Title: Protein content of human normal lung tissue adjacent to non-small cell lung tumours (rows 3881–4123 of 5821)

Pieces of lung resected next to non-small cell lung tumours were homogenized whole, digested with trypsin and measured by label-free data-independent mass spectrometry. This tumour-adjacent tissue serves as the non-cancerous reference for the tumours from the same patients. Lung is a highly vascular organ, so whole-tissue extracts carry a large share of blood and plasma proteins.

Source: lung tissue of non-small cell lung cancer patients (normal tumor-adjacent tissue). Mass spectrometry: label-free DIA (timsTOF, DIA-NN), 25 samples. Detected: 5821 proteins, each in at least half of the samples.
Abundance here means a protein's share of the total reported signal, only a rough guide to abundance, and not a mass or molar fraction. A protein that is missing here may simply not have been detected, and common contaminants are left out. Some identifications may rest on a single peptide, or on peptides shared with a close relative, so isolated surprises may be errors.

Mgu (Uroporphyrinogen-III synthase): 14 ppm; ISLR (Immunoglobulin superfamily containing leucine-rich repeat protein): 14 ppm; UBE2R2 (Ubiquitin-conjugating enzyme E2 R2): 14 ppm; TIMM22 (Mitochondrial import inner membrane translocase subunit Tim22): 14 ppm; PLCG1 (1-phosphatidylinositol 4,5-bisphosphate phosphodiesterase gamma-1): 14 ppm; MON2 (Protein MON2 homolog): 14 ppm; NT5C (5'(3')-deoxyribonucleotidase, cytosolic type): 14 ppm; TPK1 (Thiamine pyrophosphokinase 1): 14 ppm; HARS2 (Histidine--tRNA ligase, mitochondrial): 14 ppm; CGGBP1 (CGG triplet repeat-binding protein 1): 14 ppm.
IDO1 (Indoleamine 2,3-dioxygenase 1): 14 ppm; PSMG2 (Proteasome assembly chaperone 2): 14 ppm; UQCR11 (Cytochrome b-c1 complex subunit 10): 14 ppm; PSME3 (Proteasome activator complex subunit 3): 14 ppm; SLC30A1 (Proton-coupled zinc antiporter SLC30A1): 14 ppm; ALG12 (Dol-P-Man:Man(7)GlcNAc(2)-PP-Dol alpha-1,6-mannosyltransferase): 14 ppm; ISG20 (Interferon-stimulated gene 20 kDa protein): 14 ppm; CREG1 (Protein CREG1): 14 ppm; ATP6V0C (V-type proton ATPase 16 kDa proteolipid subunit c): 14 ppm; STK39 (STE20/SPS1-related proline-alanine-rich protein kinase): 14 ppm.
SHOC2 (Leucine-rich repeat protein SHOC-2): 14 ppm; EMC10 (ER membrane protein complex subunit 10): 14 ppm; ATP8A1 (Phospholipid-transporting ATPase IA): 14 ppm; UFSP2 (Ufm1-specific protease 2): 14 ppm; RAB11FIP5 (Rab11 family-interacting protein 5): 14 ppm; VWA8 (von Willebrand factor A domain-containing protein 8): 14 ppm; SNX30 (Sorting nexin-30): 14 ppm; CLPTM1L (Lipid scramblase CLPTM1L): 14 ppm; ACP6 (Lysophosphatidic acid phosphatase type 6): 14 ppm; RMDN2 (Regulator of microtubule dynamics protein 2): 14 ppm.
DYNLRB1 (Dynein light chain roadblock-type 1): 14 ppm; EPHA2/EPHB2/EPHB3/… (Ephrin type-A receptor 2): 14 ppm; ACVRL1 (Activin receptor type-1-like): 14 ppm; ALG1 (Chitobiosyldiphosphodolichol beta-mannosyltransferase): 14 ppm; CD2BP2 (CD2 antigen cytoplasmic tail-binding protein 2): 14 ppm; INPP5D (Phosphatidylinositol 3,4,5-trisphosphate 5-phosphatase 1): 14 ppm; USP24 (Ubiquitin carboxyl-terminal hydrolase 24): 14 ppm; FMO3 (Flavin-containing monooxygenase 3): 14 ppm; CPSF1 (Cleavage and polyadenylation specificity factor subunit 1): 14 ppm; PEAK1 (Inactive tyrosine-protein kinase PEAK1): 14 ppm.
VCPIP1 (Deubiquitinating protein VCPIP1): 14 ppm; TRIP11 (Thyroid receptor-interacting protein 11): 14 ppm; CYFIP2 (Cytoplasmic FMR1-interacting protein 2): 14 ppm; SNX15 (Sorting nexin-15): 14 ppm; PFDN4 (Prefoldin subunit 4): 14 ppm; SEPTIN1 (Septin-1): 14 ppm; COG8 (Conserved oligomeric Golgi complex subunit 8): 14 ppm; COG7 (Conserved oligomeric Golgi complex subunit 7): 14 ppm; FBXL8 (F-box/LRR-repeat protein 8): 14 ppm; ATRN (Attractin): 14 ppm.
TMEM87A (Transmembrane protein 87A): 14 ppm; STX6 (Syntaxin-6): 14 ppm; ACTL6B/ACTL6A (Actin-like protein 6B): 14 ppm; BRD4 (Bromodomain-containing protein 4): 14 ppm; MRPL24 (Large ribosomal subunit protein uL24m): 14 ppm; FAF1 (FAS-associated factor 1): 14 ppm; ANKRD13A (Ankyrin repeat domain-containing protein 13A): 14 ppm; ARHGAP12 (Rho GTPase-activating protein 12): 14 ppm; PHIP (PH-interacting protein): 14 ppm; ITSN1 (Intersectin-1): 14 ppm.
IKBKG (NF-kappa-B essential modulator): 14 ppm; HNRNPLL (Heterogeneous nuclear ribonucleoprotein L-like): 14 ppm; MMAA (Methylmalonic aciduria type A protein, mitochondrial): 14 ppm; PIGU (GPI-anchor transamidase component PIGU): 14 ppm; TNFAIP8L3 (Tumor necrosis factor alpha-induced protein 8-like protein 3): 14 ppm; CLYBL (Citramalyl-CoA lyase, mitochondrial): 14 ppm; RNF40 (E3 ubiquitin-protein ligase BRE1B): 14 ppm; SCYL2 (SCY1-like protein 2): 14 ppm; MRPS7 (Small ribosomal subunit protein uS7m): 14 ppm; NUDT16L1 (Tudor-interacting repair regulator protein): 14 ppm.
NTM (Neurotrimin): 14 ppm; TMUB1 (Transmembrane and ubiquitin-like domain-containing protein 1): 14 ppm; PYCR2 (Pyrroline-5-carboxylate reductase 2): 14 ppm; COQ8A (Atypical kinase COQ8A, mitochondrial): 14 ppm; WIPI2 (WD repeat domain phosphoinositide-interacting protein 2): 14 ppm; RABEP1 (Rab GTPase-binding effector protein 1): 14 ppm; GRAMD4 (GRAM domain-containing protein 4): 14 ppm; MT-ND5 (NADH-ubiquinone oxidoreductase chain 5): 14 ppm; MUC5B (Mucin-5B): 14 ppm; SLTM (SAFB-like transcription modulator): 14 ppm.
LCP2 (Lymphocyte cytosolic protein 2): 14 ppm; ZPR1 (Zinc finger protein ZPR1): 14 ppm; SLC67A1 (Solute carrier family 67 member A1): 14 ppm; IKBKB (Inhibitor of nuclear factor kappa-B kinase subunit beta): 14 ppm; CLEC11A (C-type lectin domain family 11 member A): 14 ppm; PGLYRP1 (Peptidoglycan recognition protein 1): 14 ppm; PELP1 (Proline-, glutamic acid- and leucine-rich protein 1): 14 ppm; IGLV2-18 (Immunoglobulin lambda variable 2-18): 14 ppm; LYRM4 (LYR motif-containing protein 4): 13 ppm; MRPS15 (Small ribosomal subunit protein uS15m): 13 ppm.
XPC (DNA repair protein complementing XP-C cells): 13 ppm; BCAS2 (Pre-mRNA-splicing factor SPF27): 13 ppm; MCM3 (DNA replication licensing factor MCM3): 13 ppm; SDC2 (Syndecan-2): 13 ppm; KLC4 (Kinesin light chain 4): 13 ppm; RAVER1 (Ribonucleoprotein PTB-binding 1): 13 ppm; ADI1 (Acireductone dioxygenase): 13 ppm; L3HYPDH (Trans-3-hydroxy-L-proline dehydratase): 13 ppm; PRSS8 (Prostasin): 13 ppm; CUX1 (Homeobox protein cut-like 1): 13 ppm.
BAG5 (BAG family molecular chaperone regulator 5): 13 ppm; THOC7 (THO complex subunit 7): 13 ppm; BCS1L (Mitochondrial chaperone BCS1): 13 ppm; YIPF3 (Protein YIPF3): 13 ppm; ENOSF1 (Mitochondrial enolase superfamily member 1): 13 ppm; ARID2 (AT-rich interactive domain-containing protein 2): 13 ppm; FTSJ3 (pre-rRNA 2'-O-ribose RNA methyltransferase FTSJ3): 13 ppm; TRMT112 (Multifunctional methyltransferase subunit TRM112-like protein): 13 ppm; ELP1 (Elongator complex protein 1): 13 ppm; NRDC (Nardilysin): 13 ppm.
POLR2D (DNA-directed RNA polymerase II subunit RPB4): 13 ppm; METAP2 (Methionine aminopeptidase 2): 13 ppm; GPSM3 (G-protein-signaling modulator 3): 13 ppm; ARAF (Serine/threonine-protein kinase A-Raf): 13 ppm; SKAP2 (Src kinase-associated phosphoprotein 2): 13 ppm; THG1L (Probable tRNA(His) guanylyltransferase): 13 ppm; WDR11 (WD repeat-containing protein 11): 13 ppm; GALNT1 (Polypeptide N-acetylgalactosaminyltransferase 1): 13 ppm; TRAPPC8 (Trafficking protein particle complex subunit 8): 13 ppm; PPP4R1 (Serine/threonine-protein phosphatase 4 regulatory subunit 1): 13 ppm.
STAG1 (Cohesin subunit SA-1): 13 ppm; TANC1 (Protein TANC1): 13 ppm; KDM1A (Lysine-specific histone demethylase 1A): 13 ppm; ABCF3 (ATP-binding cassette sub-family F member 3): 13 ppm; SCAMP1 (Secretory carrier-associated membrane protein 1): 13 ppm; TSPAN15 (Tetraspanin-15): 13 ppm; ATXN7L3B (Ataxin-7-like protein 3B): 13 ppm; ANKRD17/ANKHD1 (Ankyrin repeat domain-containing protein 17): 13 ppm; RBM15 (RNA-binding protein 15): 13 ppm; SLC17A5 (Sialin): 13 ppm.
KIF1C/KIF16B/KIF13A/… (Kinesin-like protein KIF1C): 13 ppm; NEMF (Ribosome quality control complex subunit NEMF): 13 ppm; MRPS2 (Small ribosomal subunit protein uS2m): 13 ppm; BSCL2 (Seipin): 13 ppm; EBNA1BP2 (Probable rRNA-processing protein EBP2): 13 ppm; CNPY4 (Protein canopy homolog 4): 13 ppm; CLPX (ATP-dependent clpX-like chaperone, mitochondrial): 13 ppm; VPS50 (Syndetin): 13 ppm; MEGF6 (Multiple epidermal growth factor-like domains protein 6): 13 ppm; TMEM201 (Transmembrane protein 201): 13 ppm.
SEPTIN5 (Septin-5): 13 ppm; MLPH (Melanophilin): 13 ppm; ACADL (Long-chain specific acyl-CoA dehydrogenase, mitochondrial): 13 ppm; DIP2B (Disco-interacting protein 2 homolog B): 13 ppm; TBL3 (Transducin beta-like protein 3): 13 ppm; YLPM1 (YLP motif-containing protein 1): 13 ppm; RBM12B (RNA-binding protein 12B): 13 ppm; TBC1D2 (TBC1 domain family member 2A): 13 ppm; ARL2BP (ADP-ribosylation factor-like protein 2-binding protein): 13 ppm; LUZP1 (Leucine zipper protein 1): 13 ppm.
SSC5D (Soluble scavenger receptor cysteine-rich domain-containing protein SSC5D): 13 ppm; BNIP3L (BCL2/adenovirus E1B 19 kDa protein-interacting protein 3-like): 13 ppm; CBR4 (3-oxoacyl-[acyl-carrier-protein] reductase): 13 ppm; MRPS23 (Small ribosomal subunit protein mS23): 13 ppm; CXADR (Coxsackievirus and adenovirus receptor): 13 ppm; TMEM14C (Transmembrane protein 14C): 13 ppm; MYZAP (Myocardial zonula adherens protein): 13 ppm; ALG9 (Alpha-1,2-mannosyltransferase ALG9): 13 ppm; SNX17 (Sorting nexin-17): 13 ppm; UVRAG (UV radiation resistance-associated gene protein): 13 ppm.
ITLN1 (Intelectin-1): 12 ppm; PPP4R3A (Serine/threonine-protein phosphatase 4 regulatory subunit 3A): 12 ppm; NCBP3 (Nuclear cap-binding protein subunit 3): 12 ppm; ADGRL2 (Adhesion G protein-coupled receptor L2): 12 ppm; IGHV1-69 (Immunoglobulin heavy variable 1-69): 12 ppm; HIKESHI (Protein Hikeshi): 12 ppm; TRIR (Telomerase RNA component interacting RNase): 12 ppm; VPS39 (Vam6/Vps39-like protein): 12 ppm; F8A1 (40-kDa huntingtin-associated protein): 12 ppm; BLOC1S3 (Biogenesis of lysosome-related organelles complex 1 subunit 3): 12 ppm.
RBBP5 (Retinoblastoma-binding protein 5): 12 ppm; CD58 (Lymphocyte function-associated antigen 3): 12 ppm; EXOSC6 (Exosome complex component MTR3): 12 ppm; NADSYN1 (Glutamine-dependent NAD(+) synthetase): 12 ppm; PSMD10 (26S proteasome non-ATPase regulatory subunit 10): 12 ppm; MRPL22 (Large ribosomal subunit protein uL22m): 12 ppm; GGA2 (ADP-ribosylation factor-binding protein GGA2): 12 ppm; GNL3 (Guanine nucleotide-binding protein-like 3): 12 ppm; GTPBP4 (GTP-binding protein 4): 12 ppm; MRPL43 (Large ribosomal subunit protein mL43): 12 ppm.
IMPDH1 (Inosine-5'-monophosphate dehydrogenase 1): 12 ppm; SEH1L (Nucleoporin SEH1): 12 ppm; PLEKHA1 (Pleckstrin homology domain-containing family A member 1): 12 ppm; APOBEC3C (DNA dC->dU-editing enzyme APOBEC-3C): 12 ppm; CHI3L1 (Chitinase-3-like protein 1): 12 ppm; LY75 (Lymphocyte antigen 75): 12 ppm; UBE3C (Ubiquitin-protein ligase E3C): 12 ppm; MRPS34 (Small ribosomal subunit protein mS34): 12 ppm; ADA2 (Adenosine deaminase 2): 12 ppm; PPP3R1 (Calcineurin subunit B type 1): 12 ppm.
GOLGA7 (Golgin subfamily A member 7): 12 ppm; GRWD1 (Glutamate-rich WD repeat-containing protein 1): 12 ppm; DDX47 (Probable ATP-dependent RNA helicase DDX47): 12 ppm; GSTM5 (Glutathione S-transferase Mu 5): 12 ppm; PUS1 (Pseudouridylate synthase 1 homolog): 12 ppm; RNF7 (RING-box protein 2): 12 ppm; TBCC (Tubulin-specific chaperone C): 12 ppm; ARID1A (AT-rich interactive domain-containing protein 1A): 12 ppm; PCID2 (PCI domain-containing protein 2): 12 ppm; OXSM (3-oxoacyl-[acyl-carrier-protein] synthase, mitochondrial): 12 ppm.
PTPRF/PTPRS (Receptor-type tyrosine-protein phosphatase F): 12 ppm; BCAR1 (Breast cancer anti-estrogen resistance protein 1): 12 ppm; DCAF8 (DDB1- and CUL4-associated factor 8): 12 ppm; CWF19L1 (CWF19-like protein 1): 12 ppm; UBE3A (Ubiquitin-protein ligase E3A): 12 ppm; AASDHPPT (L-aminoadipate-semialdehyde dehydrogenase-phosphopantetheinyl transferase): 12 ppm; DDX24 (ATP-dependent RNA helicase DDX24): 12 ppm; MCRIP1 (Mapk-regulated corepressor-interacting protein 1): 12 ppm; TMEM165 (Putative divalent cation/proton antiporter TMEM165): 12 ppm; PAPLN (Papilin): 12 ppm.
AAK1 (AP2-associated protein kinase 1): 12 ppm; DCLK1 (Serine/threonine-protein kinase DCLK1): 12 ppm; SELENOF (Selenoprotein F): 12 ppm; COQ6 (Ubiquinone biosynthesis monooxygenase COQ6, mitochondrial): 12 ppm; IDI1 (Isopentenyl-diphosphate Delta-isomerase 1): 12 ppm; GATAD2A (Transcriptional repressor p66-alpha): 12 ppm; TACO1 (Translational activator of cytochrome c oxidase 1): 12 ppm; FMR1 (Fragile X messenger ribonucleoprotein 1): 12 ppm; RRP12 (RRP12-like protein): 12 ppm; PUM3 (Pumilio homolog 3): 12 ppm.
LRRC40 (Leucine-rich repeat-containing protein 40): 12 ppm; PKP4/CTNND2 (Plakophilin-4): 12 ppm; RNASE1 (Ribonuclease pancreatic): 12 ppm; CHLSN (Protein cholesin): 12 ppm; TRAPPC12 (Trafficking protein particle complex subunit 12): 12 ppm; FNTB (Protein farnesyltransferase subunit beta): 12 ppm; BLOC1S4 (Biogenesis of lysosome-related organelles complex 1 subunit 4): 12 ppm; MRPL1 (Large ribosomal subunit protein uL1m): 12 ppm; TFCP2 (Alpha-globin transcription factor CP2): 12 ppm; GPLD1 (Phosphatidylinositol-glycan-specific phospholipase D): 12 ppm.
PSMG1 (Proteasome assembly chaperone 1): 12 ppm; SURF1 (Surfeit locus protein 1): 12 ppm; MLYCD (Malonyl-CoA decarboxylase, mitochondrial): 12 ppm; AAAS (Aladin): 12 ppm; RNF170 (E3 ubiquitin-protein ligase RNF170): 12 ppm; MAP2K4 (Dual specificity mitogen-activated protein kinase kinase 4): 12 ppm; SYMPK (Symplekin): 12 ppm; MRPS31 (Small ribosomal subunit protein mS31): 12 ppm; SUPV3L1 (ATP-dependent RNA helicase SUPV3L1, mitochondrial): 12 ppm; GPKOW (G-patch domain and KOW motifs-containing protein): 12 ppm.
Q6ZSR9 (Uncharacterized protein FLJ45252): 12 ppm; ACYP1 (Acylphosphatase-1): 12 ppm; SLC25A46 (Mitochondrial outer membrane protein SLC25A46): 12 ppm.